# 26S proteasome non-ATPase regulatory subunit 2 homolog A (RPN1A), Arabidopsis thaliana

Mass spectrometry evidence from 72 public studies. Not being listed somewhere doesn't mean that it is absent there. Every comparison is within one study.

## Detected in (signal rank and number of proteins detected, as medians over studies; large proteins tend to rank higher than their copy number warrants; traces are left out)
  cell suspension culture	rank 120 of 4800 (1 study)
  leaf epidermis (Arabidopsis thaliana with Fusarium graminearum)	rank 200 of 3600 (1 study)
  leaf epidermis	rank 210 of 3700 (1 study)
  embryo	rank 150 of 1900 (1 study)
  whole plant	rank 440 of 4600 (5 studies, 250 to 2000)
  root	rank 510 of 5700 (6 studies, 290 to 970)
  cultured cells	rank 430 of 3500 (3 studies, 250 to 490)
  mature pollen	rank 510 of 3700 (1 study)
  seedling	rank 710 of 4000 (17 studies, middle half 520 to 830)
  seed	rank 430 of 1400 (3 studies, 260 to 770)
  shoot	rank 820 of 4400 (5 studies, 490 to 1200)
  leaf	rank 640 of 2600 (14 studies, middle half 520 to 1000)
  dry seed	rank 680 of 2800 (1 study)
  rosette	rank 780 of 3100 (4 studies, 400 to 1100)
  seedling (Arabidopsis thaliana with Actinacidiphila cocklensis)	rank 720 of 2400 (1 study)
  seedling (Arabidopsis thaliana with Actinacidiphila bryophytorum)	rank 770 of 2400 (1 study)

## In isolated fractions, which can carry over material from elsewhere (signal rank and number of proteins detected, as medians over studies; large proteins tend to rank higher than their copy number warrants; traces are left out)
  cultured cells, clathrin-coated vesicles	rank 62 of 3400 (1 study)
  cotyledon, soluble fraction	rank 95 of 1800 (1 study)
  cell suspension culture, soluble fraction	rank 300 of 6000 (1 study)
  inflorescence, nuclei-enriched extract	rank 290 of 3200 (1 study)
  leaf, ammonium sulfate fraction	rank 230 of 1300 (1 study)
  leaf, membranes	rank 390 of 2600 (1 study)
  seed, monosomes	rank 640 of 6300 (1 study)
  leaf nuclei, nuclear extract	rank 330 of 1600 (1 study)
  chloroplasts	rank 920 of 3700 (1 study)
  root, plasma membrane	rank 1100 of 4800 (1 study)
  seed, polysomes	rank 1400 of 5300 (1 study)

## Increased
  iron deficiency vs control, in rosette leaves of hydroponically grown Arabidopsis thaliana Col-0 plants: 1.5x (n=4)
  pNHP1 line vs wild type, in leaves of 28-day-old Arabidopsis thaliana plants: 2.4x (n=3)
  pNHP2 line vs wild type, in leaves of 28-day-old Arabidopsis thaliana plants: 2.3x (n=3)
  imbibed (48 h) vs freshly harvested seeds, polysomal fraction, in seeds of Arabidopsis thaliana accession Col-0: 6.6x (n=3)
  rof1 rof2 double mutant vs wild type, both at 22 °C, in rof1 rof2 double mutant Arabidopsis thaliana seedlings vs wild-type Arabidopsis thaliana seedlings: 1.7x (n=3)

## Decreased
  72 h vs 48 h after imbibition, in seeds of Arabidopsis thaliana Col-0: 3.8x (n=3)
  Cvi-0 vs Col-0, imbibed seeds, monosomal fraction, in seeds of Arabidopsis thaliana accession Cvi-0 vs seeds of Arabidopsis thaliana accession Col-0: 2.4x (n=3)
  Cvi-0 vs Col-0, imbibed seeds, polysomal fraction, in seeds of Arabidopsis thaliana accession Cvi-0 vs seeds of Arabidopsis thaliana accession Col-0: 2.9x (n=3)

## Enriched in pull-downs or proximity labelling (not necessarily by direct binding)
  YFP-RH3 pull-down vs untransformed control, Pst DC3000 hrcC- inoculated, in anti-GFP pull-downs from leaves of adult Arabidopsis thaliana plants inoculated with Pseudomonas syringae pv. tomato DC3000 hrcC-: 3.6x (n=3)
  YFP-RH3 pull-down vs untransformed control, Pst DC3000 (HopZ1a) inoculated, in anti-GFP pull-downs from leaves of adult Arabidopsis thaliana plants inoculated with Pseudomonas syringae pv. tomato DC3000 (HopZ1a): 4.9x (n=3)
  PAG1 pull-down vs untagged Col-0 control, both without ATP, in affinity purifications from Arabidopsis thaliana seedlings: 18x (n=3)
  RPT4a pull-down vs untagged Col-0 control, both without ATP, in affinity purifications from Arabidopsis thaliana seedlings: 110x (n=3)
  RPT4b pull-down vs untagged Col-0 control, both without ATP, in affinity purifications from Arabidopsis thaliana seedlings: 66x (n=3)
  PAG1 pull-down vs untagged Col-0 control, both with ATP, in affinity purifications from Arabidopsis thaliana seedlings: 66x (n=3)
  RPT4a pull-down vs untagged Col-0 control, both with ATP, in affinity purifications from Arabidopsis thaliana seedlings: 160x (n=3)
  AP-3β-GFP pull-down vs GFP alone, in anti-GFP pull-downs from 7-day-old Arabidopsis thaliana seedlings expressing AP-3β-GFP vs anti-GFP pull-downs from 7-day-old Arabidopsis thaliana seedlings expressing GFP: quantified only in AP-3β-GFP (n=2)
  VRN1-FLAG line #37 IP vs IP in wild type without the transgene, in anti-FLAG immunoprecipitates from crosslinked nuclei of Arabidopsis thaliana seedlings: 5.9x (n=2)
  SWP73A-YFP pull-down vs YFP-only control, in anti-GFP pull-downs from three-week-old Arabidopsis thaliana plants: 2.5x (n=6)
  AtMC3-GFP pull-down vs wild-type (no GFP) pull-down, both well-watered, in anti-GFP pull-downs from 3-week-old Arabidopsis thaliana plants: 4.1x (n=4)
  AtMC3-GFP pull-down vs wild-type (no GFP) pull-down, both after water withdrawal for 5 days, in anti-GFP pull-downs from 3-week-old Arabidopsis thaliana plants: 11x (n=4)